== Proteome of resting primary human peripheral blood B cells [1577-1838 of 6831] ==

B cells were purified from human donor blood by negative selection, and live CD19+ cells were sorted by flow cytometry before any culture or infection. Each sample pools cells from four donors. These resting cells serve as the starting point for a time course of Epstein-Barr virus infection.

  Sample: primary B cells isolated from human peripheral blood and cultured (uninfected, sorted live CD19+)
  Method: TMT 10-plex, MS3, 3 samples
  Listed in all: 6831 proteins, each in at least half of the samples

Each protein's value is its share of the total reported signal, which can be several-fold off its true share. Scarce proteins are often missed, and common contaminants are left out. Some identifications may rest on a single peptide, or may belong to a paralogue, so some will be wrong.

Gene,Accession,Description,Share (%)
UBXN4,Q92575,UBX domain-containing protein 4,0.018
LSM2,Q9Y333,U6 snRNA-associated Sm-like protein LSm2,0.018
DNAJC10,Q8IXB1,DnaJ homolog subfamily C member 10,0.018
CEP57,Q86XR8,Centrosomal protein of 57 kDa,0.018
CBX4,O00257,E3 SUMO-protein ligase CBX4,0.018
TIMM10,P62072,Mitochondrial import inner membrane translocase subunit Tim10,0.018
MAPRE2,Q15555,Microtubule-associated protein RP/EB family member 2,0.018
TMED2,Q15363,Transmembrane emp24 domain-containing protein 2,0.018
SRI,P30626,Sorcin,0.018
STAP1,Q9ULZ2,Signal-transducing adaptor protein 1,0.017
CIR1,Q86X95,Corepressor interacting with RBPJ 1,0.017
FAM98B,Q52LJ0,Protein FAM98B,0.017
SKIC2,Q15477,Superkiller complex protein 2,0.017
DBT,P11182,"Lipoamide acyltransferase component of branched-chain alpha-keto acid dehydrogenase complex, mitochondrial",0.017
MYH11,P35749,Myosin-11,0.017
LIMD2,Q9BT23,LIM domain-containing protein 2,0.017
FOXP1,Q9H334,Forkhead box protein P1,0.017
ZBTB14,O43829,Zinc finger and BTB domain-containing protein 14,0.017
OSBPL11,Q9BXB4,Oxysterol-binding protein-related protein 11,0.017
TSG101,Q99816,Tumor susceptibility gene 101 protein,0.017
MOB1B,Q7L9L4,MOB kinase activator 1B,0.017
RPTOR,Q8N122,Regulatory-associated protein of mTOR,0.017
CRLF3,Q8IUI8,Cytokine receptor-like factor 3,0.017
STOML2,Q9UJZ1,"Stomatin-like protein 2, mitochondrial",0.017
NUCB1,Q02818,Nucleobindin-1,0.017
GMDS,O60547,"GDP-mannose 4,6 dehydratase",0.017
RAB3GAP2,Q9H2M9,Rab3 GTPase-activating protein non-catalytic subunit,0.017
AGO1,Q9UL18,Protein argonaute-1,0.017
NSD3,Q9BZ95,Histone-lysine N-methyltransferase NSD3,0.017
PLCB2,Q00722,"1-phosphatidylinositol 4,5-bisphosphate phosphodiesterase beta-2",0.017
HCK,P08631,Tyrosine-protein kinase HCK,0.017
NSMCE1,Q8WV22,Non-structural maintenance of chromosomes element 1 homolog,0.017
MESD,Q14696,LRP chaperone MESD,0.017
PAXBP1,Q9Y5B6,PAX3- and PAX7-binding protein 1,0.017
VBP1,P61758,Prefoldin subunit 3,0.017
USP16,Q9Y5T5,Ubiquitin carboxyl-terminal hydrolase 16,0.017
SRBD1,Q8N5C6,S1 RNA-binding domain-containing protein 1,0.017
LACTB,P83111,"Serine beta-lactamase-like protein LACTB, mitochondrial",0.017
DPYD,Q12882,Dihydropyrimidine dehydrogenase [NADP(+)],0.017
PABPC4,Q13310,Polyadenylate-binding protein 4,0.017
CUX1,P39880,Homeobox protein cut-like 1,0.017
MAST3,O60307,Microtubule-associated serine/threonine-protein kinase 3,0.017
HSD17B12,Q53GQ0,Very-long-chain 3-oxoacyl-CoA reductase,0.017
NOL10,Q9BSC4,Nucleolar protein 10,0.017
NUP160,Q12769,Nuclear pore complex protein Nup160,0.017
SORL1,Q92673,Sortilin-related receptor,0.017
NDUFS8,O00217,"NADH dehydrogenase [ubiquinone] iron-sulfur protein 8, mitochondrial",0.017
RPS20,P60866,Small ribosomal subunit protein uS10,0.017
BPNT1,O95861,"3'(2'),5'-bisphosphate nucleotidase 1",0.017
GPALPP1,Q8IXQ4,GPALPP motifs-containing protein 1,0.017
RP9,Q8TA86,Retinitis pigmentosa 9 protein,0.017
PTGS1,P23219,Prostaglandin G/H synthase 1,0.017
HPCAL1,P37235,Hippocalcin-like protein 1,0.017
TMEM43,Q9BTV4,Transmembrane protein 43,0.017
CRAT,P43155,Carnitine O-acetyltransferase,0.017
DRAP1,Q14919,Dr1-associated corepressor,0.017
CCDC47,Q96A33,PAT complex subunit CCDC47,0.017
SLC4A1AP,Q9BWU0,Kanadaptin,0.017
ZFX,P17010,Zinc finger X-chromosomal protein,0.017
COPS2,P61201,COP9 signalosome complex subunit 2,0.017
ETFDH,Q16134,"Electron transfer flavoprotein-ubiquinone oxidoreductase, mitochondrial",0.017
ABI3,Q9P2A4,ABI gene family member 3,0.017
ADD3,Q9UEY8,Gamma-adducin,0.017
IGHD,P01880,Immunoglobulin heavy constant delta,0.017
SUMO1,P63165,Small ubiquitin-related modifier 1,0.017
STAT1,P42224,Signal transducer and activator of transcription 1-alpha/beta,0.017
FCHSD1,Q86WN1,F-BAR and double SH3 domains protein 1,0.017
MYL6B,P14649,Myosin light chain 6B,0.017
CPSF7,Q8N684,Cleavage and polyadenylation specificity factor subunit 7,0.017
ITGB1,P05556,Integrin beta-1,0.017
DENND3,E9PF32,DENN domain-containing protein 3,0.017
RAPGEF1,Q13905,Rap guanine nucleotide exchange factor 1,0.017
AGO2,Q9UKV8,Protein argonaute-2,0.017
NSUN5,Q96P11,28S rRNA (cytosine-C(5))-methyltransferase,0.017
MED1,Q15648,Mediator of RNA polymerase II transcription subunit 1,0.017
VDAC1,P21796,Non-selective voltage-gated ion channel VDAC1,0.017
PRPF19,Q9UMS4,Pre-mRNA-processing factor 19,0.017
PPP1CA,P62136,Serine/threonine-protein phosphatase PP1-alpha catalytic subunit,0.017
SAP130,Q9H0E3,Histone deacetylase complex subunit SAP130,0.017
KIF2A,O00139,Kinesin-like protein KIF2A,0.017
DNAJC9,Q8WXX5,DnaJ homolog subfamily C member 9,0.017
LANCL1,O43813,Glutathione S-transferase LANCL1,0.017
UBAP2L,Q14157,Ubiquitin-associated protein 2-like,0.017
EXOC4,Q96A65,Exocyst complex component 4,0.017
RB1,P06400,Retinoblastoma-associated protein,0.017
BCL11A,Q9H165,BCL11 transcription factor A,0.017
GGA1,Q9UJY5,ADP-ribosylation factor-binding protein GGA1,0.017
KRR1,Q13601,KRR1 small subunit processome component homolog,0.017
ADSL,P30566,Adenylosuccinate lyase,0.017
CD72,P21854,B-cell differentiation antigen CD72,0.017
TMOD3,Q9NYL9,Tropomodulin-3,0.017
GOLGA2,Q08379,Golgin subfamily A member 2,0.017
NARS2,Q96I59,Asparaginyl-tRNA synthetase,0.017
NFATC1,O95644,"Nuclear factor of activated T-cells, cytoplasmic 1",0.017
GIGYF2,Q6Y7W6,GRB10-interacting GYF protein 2,0.017
PHRF1,Q9P1Y6,PHD and RING finger domain-containing protein 1,0.017
ATP6V1B2,P21281,"V-type proton ATPase subunit B, brain isoform",0.017
TRAPPC11,Q7Z392,Trafficking protein particle complex subunit 11,0.017
PTPA,Q15257,Serine/threonine-protein phosphatase 2A activator,0.017
GMPR2,Q9P2T1,GMP reductase 2,0.017
FABP5,Q01469,Fatty acid-binding protein 5,0.017
OTULIN,Q96BN8,Ubiquitin thioesterase otulin,0.017
PSMD12,O00232,26S proteasome non-ATPase regulatory subunit 12,0.017
HDDC3,Q8N4P3,"Guanosine-3',5'-bis(diphosphate) 3'-pyrophosphohydrolase MESH1",0.017
QARS1,P47897,Glutamine--tRNA ligase,0.017
OTUD4,Q01804,OTU domain-containing protein 4,0.017
APRT,P07741,Adenine phosphoribosyltransferase,0.017
STXBP2,Q15833,Syntaxin-binding protein 2,0.017
FRYL,O94915,Protein furry homolog-like,0.017
FARSB,Q9NSD9,Phenylalanine--tRNA ligase beta subunit,0.016
PTK2,Q05397,Focal adhesion kinase 1,0.016
KMT2D,O14686,Histone-lysine N-methyltransferase 2D,0.016
GOLGA5,Q8TBA6,Golgin subfamily A member 5,0.016
MED12,Q93074,Mediator of RNA polymerase II transcription subunit 12,0.016
RPL12,P30050,Large ribosomal subunit protein uL11,0.016
LYPLA2,O95372,Acyl-protein thioesterase 2,0.016
UBN1,Q9NPG3,Ubinuclein-1,0.016
SEPTIN11,Q9NVA2,Septin-11,0.016
RAB4B,P61018,Ras-related protein Rab-4B,0.016
PHF5A,Q7RTV0,PHD finger-like domain-containing protein 5A,0.016
AKT2,P31751,RAC-beta serine/threonine-protein kinase,0.016
ANKRD12,Q6UB98,Ankyrin repeat domain-containing protein 12,0.016
PPM1G,O15355,Protein phosphatase 1G,0.016
OGFR,Q9NZT2,Opioid growth factor receptor,0.016
CRBN,Q96SW2,Protein cereblon,0.016
PPP4R2,Q9NY27,Serine/threonine-protein phosphatase 4 regulatory subunit 2,0.016
DOP1B,Q9Y3R5,Protein DOP1B,0.016
SARS2,Q9NP81,"Serine--tRNA ligase, mitochondrial",0.016
RANGAP1,P46060,Ran GTPase-activating protein 1,0.016
FN3KRP,Q9HA64,Ketosamine-3-kinase,0.016
PIK3R4,Q99570,Phosphoinositide 3-kinase regulatory subunit 4,0.016
POLR3B,Q9NW08,DNA-directed RNA polymerase III subunit RPC2,0.016
CCDC124,Q96CT7,Coiled-coil domain-containing protein 124,0.016
RAD23A,P54725,UV excision repair protein RAD23 homolog A,0.016
KLHL36,Q8N4N3,Kelch-like protein 36,0.016
WASHC4,Q2M389,WASH complex subunit 4,0.016
SOD2,P04179,"Superoxide dismutase [Mn], mitochondrial",0.016
CAMK2G,Q13555,Calcium/calmodulin-dependent protein kinase type II subunit gamma,0.016
INTS1,Q8N201,Integrator complex subunit 1,0.016
SP2,Q02086,Transcription factor Sp2,0.016
GNL1,P36915,Guanine nucleotide-binding protein-like 1,0.016
RDH14,Q9HBH5,Retinol dehydrogenase 14,0.016
UHRF2,Q96PU4,E3 ubiquitin-protein ligase UHRF2,0.016
CPNE1,Q99829,Copine-1,0.016
CEBPZ,Q03701,CCAAT/enhancer-binding protein zeta,0.016
WDR48,Q8TAF3,WD repeat-containing protein 48,0.016
SEPTIN6,Q14141,Septin-6,0.016
LYST,Q99698,Lysosomal-trafficking regulator,0.016
PRKACA,P17612,cAMP-dependent protein kinase catalytic subunit alpha,0.016
PPP5C,P53041,Serine/threonine-protein phosphatase 5,0.016
PDLIM5,Q96HC4,PDZ and LIM domain protein 5,0.016
MOB4,Q9Y3A3,MOB-like protein phocein,0.016
SPG21,Q9NZD8,Maspardin,0.016
TDP1,Q9NUW8,Tyrosyl-DNA phosphodiesterase 1,0.016
LHPP,Q9H008,Phospholysine phosphohistidine inorganic pyrophosphate phosphatase,0.016
NXF1,Q9UBU9,Nuclear RNA export factor 1,0.016
UGDH,O60701,UDP-glucose 6-dehydrogenase,0.016
ADPRS,Q9NX46,ADP-ribosylhydrolase ARH3,0.016
SNAP29,O95721,Synaptosomal-associated protein 29,0.016
WIZ,M0QXA7,Protein Wiz,0.016
NFXL1,Q6ZNB6,NF-X1-type zinc finger protein NFXL1,0.016
SIPA1L3,O60292,Signal-induced proliferation-associated 1-like protein 3,0.016
PSMD13,Q9UNM6,26S proteasome non-ATPase regulatory subunit 13,0.016
ARFGAP3,Q9NP61,ADP-ribosylation factor GTPase-activating protein 3,0.016
COX7A2L,O14548,"Cytochrome c oxidase subunit 7A2-like, mitochondrial",0.016
API5,Q9BZZ5,Apoptosis inhibitor 5,0.016
EIF1AX,P47813,"Eukaryotic translation initiation factor 1A, X-chromosomal",0.016
BOP1,Q14137,Ribosome biogenesis protein BOP1,0.016
PUM1,Q14671,Pumilio homolog 1,0.016
ATAD3B,Q5T9A4,ATPase family AAA domain-containing protein 3B,0.016
FIBP,O43427,Acidic fibroblast growth factor intracellular-binding protein,0.016
RPS17,P08708,Small ribosomal subunit protein eS17,0.016
RNASEL,Q05823,2-5A-dependent ribonuclease,0.016
PSMA5,P28066,Proteasome subunit alpha type-5,0.016
GNL2,Q13823,Nucleolar GTP-binding protein 2,0.016
CACYBP,Q9HB71,Calcyclin-binding protein,0.016
THOC7,Q6I9Y2,THO complex subunit 7,0.016
SAMHD1,Q9Y3Z3,Deoxynucleoside triphosphate triphosphohydrolase SAMHD1,0.016
IFIT5,Q13325,Interferon-induced protein with tetratricopeptide repeats 5,0.016
MCM3,P25205,DNA replication licensing factor MCM3,0.016
ISG20,Q96AZ6,Interferon-stimulated gene 20 kDa protein,0.016
PSMC5,P62195,26S proteasome regulatory subunit 8,0.016
CRTC2,Q53ET0,CREB-regulated transcription coactivator 2,0.016
ABCF2,Q9UG63,ATP-binding cassette sub-family F member 2,0.016
YARS2,Q9Y2Z4,"Tyrosine--tRNA ligase, mitochondrial",0.016
YBX1,P67809,Y-box-binding protein 1,0.016
ACAP1,Q15027,"Arf-GAP with coiled-coil, ANK repeat and PH domain-containing protein 1",0.016
AP1B1,Q10567,AP-1 complex subunit beta-1,0.016
TWF1,Q12792,Twinfilin-1,0.016
NMT1,P30419,Glycylpeptide N-tetradecanoyltransferase 1,0.016
MED17,Q9NVC6,Mediator of RNA polymerase II transcription subunit 17,0.016
H6PD,O95479,GDH/6PGL endoplasmic bifunctional protein,0.016
PARN,O95453,Poly(A)-specific ribonuclease PARN,0.016
FEN1,P39748,Flap endonuclease 1,0.016
GGPS1,O95749,Geranylgeranyl pyrophosphate synthase,0.016
LSM6,P62312,U6 snRNA-associated Sm-like protein LSm6,0.016
EHD3,Q9NZN3,EH domain-containing protein 3,0.016
PFKP,Q01813,"ATP-dependent 6-phosphofructokinase, platelet type",0.016
MARCKSL1,P49006,MARCKS-related protein,0.016
PPME1,Q9Y570,Protein phosphatase methylesterase 1,0.016
VTA1,Q9NP79,Vacuolar protein sorting-associated protein VTA1 homolog,0.016
HPS5,Q9UPZ3,BLOC-2 complex member HPS5,0.016
PRPSAP1,Q14558,Phosphoribosyl pyrophosphate synthase-associated protein 1,0.016
DDX60,Q8IY21,Probable ATP-dependent RNA helicase DDX60,0.016
NIFK,Q9BYG3,MKI67 FHA domain-interacting nucleolar phosphoprotein,0.016
EEFSEC,P57772,Selenocysteine-specific elongation factor,0.016
MICAL1,Q8TDZ2,[F-actin]-monooxygenase MICAL1,0.016
KIFBP,Q96EK5,KIF-binding protein,0.016
WDR37,Q9Y2I8,WD repeat-containing protein 37,0.016
LEO1,Q8WVC0,RNA polymerase-associated protein LEO1,0.016
ARPC5L,Q9BPX5,Actin-related protein 2/3 complex subunit 5-like protein,0.016
NDUFS7,O75251,"NADH dehydrogenase [ubiquinone] iron-sulfur protein 7, mitochondrial",0.016
SPTBN2,O15020,"Spectrin beta chain, non-erythrocytic 2",0.016
PDHX,O00330,"Pyruvate dehydrogenase protein X component, mitochondrial",0.016
ILF2,Q12905,Interleukin enhancer-binding factor 2,0.016
S100A6,P06703,Protein S100-A6,0.016
DNAJB11,Q9UBS4,DnaJ homolog subfamily B member 11,0.016
RRAGC,Q9HB90,Ras-related GTP-binding protein C,0.015
PSMD9,O00233,26S proteasome non-ATPase regulatory subunit 9,0.015
DDX41,Q9UJV9,Probable ATP-dependent RNA helicase DDX41,0.015
RHOC,P08134,Rho-related GTP-binding protein RhoC,0.015
NR2C2,P49116,Nuclear receptor subfamily 2 group C member 2,0.015
SORD,Q00796,Sorbitol dehydrogenase,0.015
PRMT5,O14744,Protein arginine N-methyltransferase 5,0.015
ALDH4A1,P30038,"Delta-1-pyrroline-5-carboxylate dehydrogenase, mitochondrial",0.015
MRPS35,P82673,Small ribosomal subunit protein mS35,0.015
PICALM,Q13492,Phosphatidylinositol-binding clathrin assembly protein,0.015
NHP2,Q9NX24,H/ACA ribonucleoprotein complex subunit 2,0.015
UBA7,P41226,Ubiquitin-like modifier-activating enzyme 7,0.015
GATM,P50440,"Glycine amidinotransferase, mitochondrial",0.015
ARAP1,Q96P48,"Arf-GAP with Rho-GAP domain, ANK repeat and PH domain-containing protein 1",0.015
EFR3A,Q14156,Protein EFR3 homolog A,0.015
ZNF143,P52747,Zinc finger protein 143,0.015
CCDC50,Q8IVM0,Coiled-coil domain-containing protein 50,0.015
KDM1A,O60341,Lysine-specific histone demethylase 1A,0.015
USP15,Q9Y4E8,Ubiquitin carboxyl-terminal hydrolase 15,0.015
UQCRC1,P31930,"Cytochrome b-c1 complex subunit 1, mitochondrial",0.015
PIK3AP1,Q6ZUJ8,Phosphoinositide 3-kinase adapter protein 1,0.015
SLC25A11,Q02978,Mitochondrial 2-oxoglutarate/malate carrier protein,0.015
SRSF10,O75494,Serine/arginine-rich splicing factor 10,0.015
PCID2,Q5JVF3,PCI domain-containing protein 2,0.015
SPG11,Q96JI7,Spatacsin,0.015
LIMS1,P48059,LIM and senescent cell antigen-like-containing domain protein 1,0.015
FYTTD1,Q96QD9,UAP56-interacting factor,0.015
PPIE,Q9UNP9,Peptidyl-prolyl cis-trans isomerase E,0.015
TFEB,P19484,Transcription factor EB,0.015
MRPL11,Q9Y3B7,Large ribosomal subunit protein uL11m,0.015
LSM4,Q9Y4Z0,U6 snRNA-associated Sm-like protein LSm4,0.015
ATG16L1,Q676U5,Autophagy-related protein 16-1,0.015
FRG1,Q14331,Protein FRG1,0.015
PRKRIP1,Q9H875,PRKR-interacting protein 1,0.015
ATF7IP,Q6VMQ6,Activating transcription factor 7-interacting protein 1,0.015
SCRN1,Q12765,Secernin-1,0.015
TMOD2,Q9NZR1,Tropomodulin-2,0.015
MIOS,Q9NXC5,GATOR2 complex protein MIOS,0.015
TBCB,Q99426,Tubulin-folding cofactor B,0.015
CBLL1,Q75N03,E3 ubiquitin-protein ligase Hakai,0.015
VPS39,Q96JC1,Vam6/Vps39-like protein,0.015
TBC1D31,Q96DN5,TBC1 domain family member 31,0.015
PSD4,Q8NDX1,PH and SEC7 domain-containing protein 4,0.015
CASP1,P29466,Caspase-1,0.015
NUP54,Q7Z3B4,Nucleoporin p54,0.015